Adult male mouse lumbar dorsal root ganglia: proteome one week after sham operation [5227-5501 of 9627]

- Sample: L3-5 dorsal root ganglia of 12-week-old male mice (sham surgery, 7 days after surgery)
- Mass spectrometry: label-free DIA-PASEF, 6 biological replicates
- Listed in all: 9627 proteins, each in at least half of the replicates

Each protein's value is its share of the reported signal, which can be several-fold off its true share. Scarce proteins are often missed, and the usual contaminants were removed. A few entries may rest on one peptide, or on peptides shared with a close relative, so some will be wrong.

Rank	Gene	Protein name	Amount (ppm)	Detected in
5227	Gramd1a/Gramd1b	Protein Aster-A	23	6/6
5228	Abcc4	ATP-binding cassette sub-family C member 4	23	6/6
5229	Rarres2	Retinoic acid receptor responder protein 2	23	5/6
5230	Cnksr2	Connector enhancer of kinase suppressor of ras 2	23	6/6
5231	Egfl8	Epidermal growth factor-like protein 8	23	6/6
5232	Miga1	Mitoguardin 1	23	6/6
5233	Hdac4	Histone deacetylase 4	23	6/6
5234	Decr2	Peroxisomal 2,4-dienoyl-CoA reductase [(3E)-enoyl-CoA-producing]	23	6/6
5235	Selenow	Selenoprotein W	23	6/6
5236	Large1	Xylosyl- and glucuronyltransferase LARGE1	23	6/6
5237	Lrrc40	Leucine-rich repeat-containing protein 40	23	6/6
5238	Rbsn	Rabenosyn-5	23	6/6
5239	Tfb1m	Dimethyladenosine transferase 1, mitochondrial	23	6/6
5240	Plscr1	Phospholipid scramblase 1	23	6/6
5241	Adi1	Acireductone dioxygenase	23	6/6
5242	Smpd1	Sphingomyelin phosphodiesterase	23	6/6
5243	Mrfap1	MORF4 family-associated protein 1	23	6/6
5244	Slc20a2	Sodium-dependent phosphate transporter 2	23	6/6
5245	Plxnd1	Plexin-D1	23	6/6
5246	Fbxl8	F-box/LRR-repeat protein 8	23	6/6
5247	Cacnb1/Cacnb2/Cacnb3/…	Voltage-dependent L-type calcium channel subunit beta-1	23	6/6
5248	Arhgef2	Rho guanine nucleotide exchange factor 2	23	6/6
5249	Crppa	D-ribitol-5-phosphate cytidylyltransferase	23	6/6
5250	Insr	Insulin receptor	23	6/6
5251	Rab11b	Ras-related protein Rab-11B	23	6/6
5252	Mvb12b	Multivesicular body subunit 12B	23	6/6
5253	Mrpl53	Large ribosomal subunit protein mL53	23	6/6
5254	Arid1b	AT-rich interactive domain-containing protein 1B	23	6/6
5255	Prmt9	Protein arginine N-methyltransferase 9	23	6/6
5256	Nars2	Asparaginyl-tRNA synthetase	23	6/6
5257	Nol4l	Nucleolar protein 4-like	23	6/6
5258	Galns	N-acetylgalactosamine-6-sulfatase	23	6/6
5259	Ndc1	Nucleoporin NDC1	23	6/6
5260	Tmem229a	Transmembrane protein 229A	23	6/6
5261	Mvb12a	Multivesicular body subunit 12A	23	6/6
5262	Xrcc6	X-ray repair cross-complementing protein 6	23	6/6
5263	Brk1	Protein BRICK1	23	6/6
5264	Gng5	Guanine nucleotide-binding protein G(I)/G(S)/G(O) subunit gamma-5	23	5/6
5265	Aftph	Aftiphilin	23	6/6
5266	Frg1	Protein FRG1	23	6/6
5267	D3Ertd751e	UPF0462 protein C4orf33 homolog	23	6/6
5268	Mtif3	Translation initiation factor IF-3, mitochondrial	23	6/6
5269	Mta3	Metastasis-associated protein MTA3	23	6/6
5270	Lrp1b	Low-density lipoprotein receptor-related protein 1B	23	5/6
5271	Znrd2	Protein ZNRD2	23	6/6
5272	Rasa2	Ras GTPase-activating protein 2	23	6/6
5273	Wtap	Pre-mRNA-splicing regulator WTAP	23	6/6
5274	Wdr54	WD repeat-containing protein 54	23	6/6
5275	Mphosph10	U3 small nucleolar ribonucleoprotein protein MPP10	23	6/6
5276	Vezt	Vezatin	23	6/6
5277	Wipf2	WAS/WASL-interacting protein family member 2	23	6/6
5278	Abca7	ATP-binding cassette sub-family A member 7	23	6/6
5279	Cxadr	Coxsackievirus and adenovirus receptor homolog	23	6/6
5280	Ccdc43	Coiled-coil domain-containing protein 43	23	6/6
5281	Raf1	RAF proto-oncogene serine/threonine-protein kinase	23	6/6
5282	Kcns1	Delayed-rectifier potassium channel regulatory subunit KCNS1	23	6/6
5283	Snapin	SNARE-associated protein Snapin	23	6/6
5284	Mtm1	Myotubularin	23	6/6
5285	Eral1	GTPase Era, mitochondrial	23	6/6
5286	Znf428	Zinc finger protein 428	23	6/6
5287	Wdr81	WD repeat-containing protein 81	23	6/6
5288	Coq7	NADPH-dependent 3-demethoxyubiquinone 3-hydroxylase, mitochondrial	23	6/6
5289	Fbll1	RNA 2'-O-methyltransferase FBLL1	23	6/6
5290	Tnip1	TNFAIP3-interacting protein 1	23	6/6
5291	Ano8	Anoctamin-8	23	6/6
5292	Tbc1d2b	TBC1 domain family member 2B	23	6/6
5293	Ptk7	Inactive tyrosine-protein kinase 7	23	6/6
5294	Nr2f1/Nr2f2	COUP transcription factor 1	23	6/6
5295	Fhip2b	FHF complex subunit HOOK-interacting protein 2B	22	6/6
5296	Sdf2l1	Stromal cell-derived factor 2-like protein 1	22	6/6
5297	Cd109	CD109 antigen	22	6/6
5298	Pctp	Phosphatidylcholine transfer protein	22	6/6
5299	Tsc2	Tuberin	22	6/6
5300	Casp12	Caspase-12	22	6/6
5301	Ccm2	Cerebral cavernous malformations protein 2 homolog	22	6/6
5302	Stac	SH3 and cysteine-rich domain-containing protein	22	6/6
5303	Ciao2b	Cytosolic iron-sulfur assembly component 2B	22	6/6
5304	Dlg3	Disks large homolog 3	22	6/6
5305	F12	Coagulation factor XII	22	6/6
5306	Cep131	Centrosomal protein of 131 kDa	22	6/6
5307	Pank4	4'-phosphopantetheine phosphatase	22	6/6
5308	Samd9l	Sterile alpha motif domain-containing protein 9-like	22	6/6
5309	F8a1	40-kDa huntingtin-associated protein	22	6/6
5310	Sybu	Syntabulin	22	6/6
5311	Dimt1	Dimethyladenosine transferase	22	6/6
5312	Elovl7	Very long chain fatty acid elongase 7	22	6/6
5313	Hdac3	Histone deacetylase 3	22	6/6
5314	Ttc21b	Tetratricopeptide repeat protein 21B	22	6/6
5315	Slc6a15	Sodium-dependent neutral amino acid transporter B(0)AT2	22	6/6
5316	Clvs1/Clvs2	Clavesin-1	22	6/6
5317	Mmp20	Matrix metalloproteinase-20	22	5/6
5318	Wdr59	GATOR2 complex protein WDR59	22	6/6
5319	Dhfr	Dihydrofolate reductase	22	6/6
5320	Trim16	Tripartite motif-containing protein 16	22	6/6
5321	Dyrk1a/Dyrk1b	Dual specificity tyrosine-phosphorylation-regulated kinase 1A	22	6/6
5322	Aqr	RNA helicase aquarius	22	6/6
5323	Tlr3	Toll-like receptor 3	22	6/6
5324	Znf330	Zinc finger protein 330	22	6/6
5325	Ago3	Protein argonaute-3	22	6/6
5326	Lrrc8d	Volume-regulated anion channel subunit LRRC8D	22	6/6
5327	Cpsf2	Cleavage and polyadenylation specificity factor subunit 2	22	6/6
5328	Tmem259	Membralin	22	6/6
5329	Kcna6	Potassium voltage-gated channel subfamily A member 6	22	6/6
5330	Atg101	Autophagy-related protein 101	22	6/6
5331	Arhgap21	Rho GTPase-activating protein 21	22	6/6
5332	Cnot2	CCR4-NOT transcription complex subunit 2	22	6/6
5333	Gypc	Glycophorin-C	22	6/6
5334	Cnot4	CCR4-NOT transcription complex subunit 4	22	6/6
5335	Tfcp2	Alpha-globin transcription factor CP2	22	6/6
5336	Dse	Dermatan-sulfate epimerase	22	6/6
5337	Bag2	BAG family molecular chaperone regulator 2	22	6/6
5338	Alg1	Chitobiosyldiphosphodolichol beta-mannosyltransferase	22	6/6
5339	Tor1a	Torsin-1A	22	6/6
5340	Hltf	Helicase-like transcription factor	22	6/6
5341	Mmd2	Monocyte to macrophage differentiation factor 2	22	6/6
5342	Fcsk	L-fucose kinase	22	6/6
5343	Serpinb8	Serpin B8	22	6/6
5344	Asah2	Neutral ceramidase	22	6/6
5345	Nipbl	Nipped-B-like protein	22	6/6
5346	Ppt2	Lysosomal thioesterase PPT2	22	6/6
5347	Cpne4	Copine-4	22	6/6
5348	Tbck	TBC domain-containing protein kinase-like protein	22	6/6
5349	Bcar3	Breast cancer anti-estrogen resistance protein 3 homolog	22	6/6
5350	Cdk6	Cyclin-dependent kinase 6	22	6/6
5351	Rabggtb	Geranylgeranyl transferase type-2 subunit beta	22	6/6
5352	Adcy5/Adcy6	Adenylate cyclase type 5	22	6/6
5353	Celf4	CUGBP Elav-like family member 4	22	6/6
5354	Rnf157	E3 ubiquitin ligase Rnf157	22	6/6
5355	Rwdd4	RWD domain-containing protein 4	22	6/6
5356	Cracd	Capping protein-inhibiting regulator of actin dynamics	22	6/6
5357	Arap2	Arf-GAP with Rho-GAP domain, ANK repeat and PH domain-containing protein 2	22	6/6
5358	Tgfb1i1	Transforming growth factor beta-1-induced transcript 1 protein	22	6/6
5359	Trak1	Trafficking kinesin-binding protein 1	22	6/6
5360	Rassf2	Ras association domain-containing protein 2	22	6/6
5361	Man2a1	Alpha-mannosidase 2	22	6/6
5362	Peak1	Inactive tyrosine-protein kinase PEAK1	22	6/6
5363	Ldaf1	Lipid droplet assembly factor 1	22	6/6
5364	Smyd5	Protein-lysine N-trimethyltransferase SMYD5	22	6/6
5365	Tubgcp2	Gamma-tubulin complex component 2	22	6/6
5366	Hsbp1	Heat shock factor-binding protein 1	22	6/6
5367	Nkx2-5	Homeobox protein Nkx-2.5	22	3/6
5368	Npr2	Atrial natriuretic peptide receptor 2	22	6/6
5369	Usp12/Usp46	Ubiquitin carboxyl-terminal hydrolase 12	22	6/6
5370	Uxs1	UDP-glucuronic acid decarboxylase 1	22	6/6
5371	Dohh	Deoxyhypusine hydroxylase	22	6/6
5372	Dennd1a	DENN domain-containing protein 1A	22	6/6
5373	Slc49a4	Solute carrier family 49 member 4	22	6/6
5374	Tmem41b	Transmembrane protein 41B	22	6/6
5375	Timm8a1	Mitochondrial import inner membrane translocase subunit Tim8 A	22	6/6
5376	Gatad2a	Transcriptional repressor p66 alpha	22	6/6
5377	Fgr/Fyn	Tyrosine-protein kinase Fgr	22	6/6
5378	Llph	Protein LLP homolog	22	6/6
5379	Ldhd	Probable D-lactate dehydrogenase, mitochondrial	22	6/6
5380	Rasa4	Ras GTPase-activating protein 4	22	6/6
5381	Utp18	U3 small nucleolar RNA-associated protein 18 homolog	22	6/6
5382	Klhl11	Kelch-like protein 11	22	6/6
5383	Sv2c	Synaptic vesicle glycoprotein 2C	22	6/6
5384	Rapgef2	Rap guanine nucleotide exchange factor 2	22	6/6
5385	Guf1	Translation factor Guf1, mitochondrial	22	6/6
5386	Gucy1b1	Guanylate cyclase soluble subunit beta-1	22	6/6
5387	Fpgs	Folylpolyglutamate synthase, mitochondrial	22	6/6
5388	Plekhf1	Pleckstrin homology domain-containing family F member 1	22	6/6
5389	Cabp1	Calcium-binding protein 1	22	6/6
5390	Bnip3	BCL2/adenovirus E1B 19 kDa protein-interacting protein 3	21	6/6
5391	Ntn1	Netrin-1	21	6/6
5392	Ints6	Integrator complex subunit 6	21	6/6
5393	Slc23a2	Solute carrier family 23 member 2	21	6/6
5394	Mrps14	Small ribosomal subunit protein uS14m	21	6/6
5395	Cd74	H-2 class II histocompatibility antigen gamma chain	21	6/6
5396	Slc25a19	Mitochondrial thiamine pyrophosphate carrier	21	6/6
5397	Tsc22d3	TSC22 domain family protein 3	21	6/6
5398	Arf2	ADP-ribosylation factor 2	21	6/6
5399	Icam1	Intercellular adhesion molecule 1	21	6/6
5400	Caps2	Calcyphosin-2	21	4/6
5401	Pon1	Serum paraoxonase/arylesterase 1	21	6/6
5402	Phf2	Lysine-specific demethylase PHF2	21	6/6
5403	Mtss2	Protein MTSS 2	21	6/6
5404	Taf6l	TAF6-like RNA polymerase II p300/CBP-associated factor-associated factor 65 kDa subunit 6L	21	6/6
5405	Spacdr		21	6/6
5406	Macrod2	ADP-ribose glycohydrolase MACROD2	21	6/6
5407	Abca5	Cholesterol transporter ABCA5	21	6/6
5408	Ppp1r8	Nuclear inhibitor of protein phosphatase 1	21	6/6
5409	Nup58	Nucleoporin p58/p45	21	6/6
5410	Exosc8	Exosome complex component RRP43	21	6/6
5411	Phldb2	Pleckstrin homology-like domain family B member 2	21	6/6
5412	Manea	Glycoprotein endo-alpha-1,2-mannosidase	21	6/6
5413	Lig3	DNA ligase 3	21	6/6
5414	Dmxl1	DmX-like protein 1	21	6/6
5415	Bcan	Brevican core protein	21	6/6
5416	Sh3bp1	SH3 domain-binding protein 1	21	6/6
5417	Mapkapk2	MAP kinase-activated protein kinase 2	21	6/6
5418	Rbm15	RNA-binding protein 15	21	6/6
5419	Lgi1	Leucine-rich glioma-inactivated protein 1	21	6/6
5420	Heatr3	HEAT repeat-containing protein 3	21	6/6
5421	Rnf25	E3 ubiquitin-protein ligase RNF25	21	6/6
5422	Wdr45b	WD repeat domain phosphoinositide-interacting protein 3	21	6/6
5423	Ica1	Islet cell autoantigen 1	21	6/6
5424	Ag2	Uncharacterized protein C11orf96 homolog	21	6/6
5425	Lrch3	DISP complex protein LRCH3	21	6/6
5426	Wdtc1	WD and tetratricopeptide repeats protein 1	21	6/6
5427	Gvin1	Interferon-induced very large GTPase 1	21	6/6
5428	Fndc3a	Fibronectin type-III domain-containing protein 3A	21	6/6
5429	Cstf2/Cstf2t	Cleavage stimulation factor subunit 2	21	6/6
5430	Abhd2	Monoacylglycerol lipase ABHD2	21	6/6
5431	Tmem263	Transmembrane protein 263	21	6/6
5432	Cutc	Copper homeostasis protein cutC homolog	21	6/6
5433	Sdhaf2	Succinate dehydrogenase assembly factor 2, mitochondrial	21	6/6
5434	Grb10	Growth factor receptor-bound protein 10	21	6/6
5435	Med1	Mediator of RNA polymerase II transcription subunit 1	21	6/6
5436	Bltp1	Bridge-like lipid transfer protein family member 1	21	6/6
5437	Galnt13	Polypeptide N-acetylgalactosaminyltransferase 13	21	6/6
5438	Nadk2	NAD kinase 2, mitochondrial	21	6/6
5439	Sfr1	Swi5-dependent recombination DNA repair protein 1 homolog	21	6/6
5440	Mfsd1	Lysosomal dipeptide transporter MFSD1	21	6/6
5441	Nlgn1/Nlgn2	Neuroligin-1	21	6/6
5442	Rnf123	E3 ubiquitin-protein ligase RNF123	21	6/6
5443	Stim2	Stromal interaction molecule 2	21	6/6
5444	Erbb3	Receptor tyrosine-protein kinase erbB-3	21	6/6
5445	Ndfip1	NEDD4 family-interacting protein 1	21	6/6
5446	Srebf2	Sterol regulatory element-binding protein 2	21	6/6
5447	Oasl2	2'-5'-oligoadenylate synthase-like protein 2	21	6/6
5448	Wipf3	WAS/WASL-interacting protein family member 3	21	6/6
5449	Rcan1	Calcipressin-1	21	6/6
5450	Txndc15	Thioredoxin domain-containing protein 15	21	6/6
5451	Wdr41	WD repeat-containing protein 41	21	6/6
5452	Extl3	Exostosin-like 3	21	6/6
5453	Ppp4r1	Serine/threonine-protein phosphatase 4 regulatory subunit 1	21	6/6
5454	Ces2c/Ces2e	Acylcarnitine hydrolase	21	6/6
5455	Tmem119	Transmembrane protein 119	21	6/6
5456	Bltp3b	Bridge-like lipid transfer protein family member 3B	21	6/6
5457	Ppox	Protoporphyrinogen oxidase	21	6/6
5458	Tbpl1	TATA box-binding protein-like 1	21	6/6
5459	Fbxl16	F-box/LRR-repeat protein 16	21	6/6
5460	Rbm22	Pre-mRNA-splicing factor RBM22	21	6/6
5461	Ntrk3	NT-3 growth factor receptor	21	6/6
5462	Adamtsl4	ADAMTS-like protein 4	21	6/6
5463	Tmem41a	Transmembrane protein 41A	21	6/6
5464	Glmn	Glomulin	21	6/6
5465	Phf14	PHD finger protein 14	21	6/6
5466	Nr3c1	Glucocorticoid receptor	21	6/6
5467	C1galt1	Glycoprotein-N-acetylgalactosamine 3-beta-galactosyltransferase 1	21	6/6
5468	Frmpd4	FERM and PDZ domain-containing protein 4	21	6/6
5469	Kif17/Kif3a	Kinesin-like protein KIF17	21	6/6
5470	Pde4dip	Myomegalin	21	6/6
5471	Casp6	Caspase-6	21	6/6
5472	Bckdk	Branched-chain alpha-ketoacid dehydrogenase kinase	21	6/6
5473	Clcn4	H(+)/Cl(-) exchange transporter 4	21	6/6
5474	Dcaf1	DDB1- and CUL4-associated factor 1	21	6/6
5475	Tmem177	Transmembrane protein 177	21	6/6
5476	Rbm5	RNA-binding protein 5	21	6/6
5477	Fzd2/Fzd7	Frizzled-2	21	6/6
5478	Cyp2s1	Cytochrome P450 2S1	21	6/6
5479	Ldb3	LIM domain-binding protein 3	21	6/6
5480	Nfya	Nuclear transcription factor Y subunit alpha	21	6/6
5481	Ccdc50	Coiled-coil domain-containing protein 50	21	6/6
5482	Vgf	Neurosecretory protein VGF	21	6/6
5483	Tomm40l	Mitochondrial import receptor subunit TOM40B	21	6/6
5484	Mpo	Myeloperoxidase	21	6/6
5485	Atp6v0a2	V-type proton ATPase 116 kDa subunit a 2	21	6/6
5486	Lsm14b	Protein LSM14 homolog B	21	6/6
5487	Cobl	Protein cordon-bleu	21	6/6
5488	Cdc73	Parafibromin	21	6/6
5489	Mfsd5	Molybdate-anion transporter	21	6/6
5490	Akt1s1	Proline-rich AKT1 substrate 1	21	6/6
5491	Ip6k1	Inositol hexakisphosphate kinase 1	21	6/6
5492	Usp34	Ubiquitin carboxyl-terminal hydrolase 34	21	6/6
5493	Ppp4r3a	Serine/threonine-protein phosphatase 4 regulatory subunit 3A	21	6/6
5494	Septin1/Septin4/Septin5	Septin-1	21	5/6
5495	Pak1ip1	p21-activated protein kinase-interacting protein 1	21	6/6
5496	Reep3	Receptor expression-enhancing protein 3	21	6/6
5497	Pkd2	Polycystin-2	21	6/6
5498	Tcn2	Transcobalamin-2	21	6/6
5499	Ptprs	Receptor-type tyrosine-protein phosphatase S	21	6/6
5500	Ccdc186	Coiled-coil domain-containing protein 186	21	6/6
5501	Tpk1	Thiamine pyrophosphokinase 1	21	6/6